J9NWG3 (Histone H2B), Canis lupus

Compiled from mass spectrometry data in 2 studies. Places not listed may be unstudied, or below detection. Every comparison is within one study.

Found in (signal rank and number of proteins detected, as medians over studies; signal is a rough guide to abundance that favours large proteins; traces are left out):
  mammary tumor [rank 590 of 2000 (1 study)]

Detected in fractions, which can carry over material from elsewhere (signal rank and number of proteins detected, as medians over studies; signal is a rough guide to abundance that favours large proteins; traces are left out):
  duodenum, mucus [rank 56 of 3300 (1 study)]
  ileum, mucus [rank 57 of 3100 (1 study)]
  cecum, mucus [rank 76 of 2700 (1 study)]
  proximal colon, mucus [rank 100 of 3200 (1 study)]
  jejunum, mucus [rank 110 of 3500 (1 study)]
  distal colon, mucus [rank 120 of 3600 (1 study)]